Gasdermin D (Gsdmd) in Rattus norvegicus [A0A096MJ11]

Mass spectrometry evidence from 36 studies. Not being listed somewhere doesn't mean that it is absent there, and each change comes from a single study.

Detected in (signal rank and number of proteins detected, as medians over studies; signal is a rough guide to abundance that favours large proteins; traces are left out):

cardiac fibroblasts | no. 780 of 2800 (1 study)
lung | no. 1500 of 7600 (2 studies, 1100 to 1800)
Sertoli cells | no. 1300 of 4400 (1 study)
NR8383 cells | no. 1500 of 6000 (1 study)
cardiomyocytes | no. 1300 of 4000 (3 studies, 1000 to 1700)
liver | no. 1300 of 3900 (6 studies, 1000 to 1500)
cardiomyocyte-neuron co-culture | no. 1100 of 2500 (1 study)
bone marrow mesenchymal stromal cells | no. 1800 of 7300 (1 study)
glomerulus | no. 2100 of 6200 (1 study)
astrocytes | no. 1800 of 3700 (1 study)
thymus | no. 2000 of 3800 (1 study)
right atrium | no. 2700 of 5700 (1 study)
left atrium | no. 2800 of 5600 (1 study)
kidney | no. 3200 of 7300 (3 studies, 2900 to 3700)
trigeminal ganglion | no. 2600 of 4800 (1 study)
neurointermediate lobe of pituitary | no. 3600 of 7300 (2 studies, 3000 to 4200)
kidney tubules | no. 3400 of 5900 (1 study)
atrial cardiomyocytes | no. 3000 of 4400 (1 study)
right ventricle | no. 3300 of 5300 (1 study)
cerebellar white matter | no. 3200 of 4900 (1 study)
heart | no. 3200 of 4600 (3 studies, 1800 to 4300)
left ventricle | no. 3600 of 5400 (1 study)
spinal cord | no. 4200 of 6900 (2 studies, 4100 to 4300)
hippocampus | no. 4600 of 8000 (3 studies, 3200 to 5500)

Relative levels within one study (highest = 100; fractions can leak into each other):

right atrium 100, left atrium 80, right ventricle 50, left ventricle 38
lung 100, kidney 53, skeletal muscle 40, testis 23
microvascular fragment spheroids 100, angiotumoroids 53, tumor cell spheroids 35

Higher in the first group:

angiotumoroid (tumor cells plus microvascular fragments) vs tumor cell spheroid, in angiotumoroids of primary rat breast tumor cells co-cultured with adipose-derived microvascular fragments in low-attachment culture vs spheroids of primary rat breast tumor cells grown in low-attachment culture: 1.5× (n=4)
MCAO with 14 days reperfusion vs sham, in right cerebral cortex of adult rats: 2.9× (n=4)
NHE6 knockout vs wild type, in hippocampus of 8.5-month-old male rats: 1.4× (n=7)
Tbx18 transduction vs GFP transduction, in neonatal rat ventricular myocytes in culture: 1.8× (n=5)

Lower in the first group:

angiotumoroid (tumor cells plus microvascular fragments) vs microvascular fragment spheroid, in angiotumoroids of primary rat breast tumor cells co-cultured with adipose-derived microvascular fragments in low-attachment culture vs spheroids of rat adipose-derived microvascular fragments grown in low-attachment culture: 1.9× (n=4)
pregnancy (day 18 of gestation) vs non-pregnant, in liver of adult female Wistar rats: 1.8× (n=7)

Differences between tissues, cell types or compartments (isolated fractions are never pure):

tubules vs glomeruli, after ex vivo perifusion, in Rattus norvegicus: 3.6× lower (n=3)
left atrium vs left ventricle, in heart tissue of rats: 2.1× higher (n=3)
lung vs kidney, in Rattus norvegicus: 1.8× higher (n=4)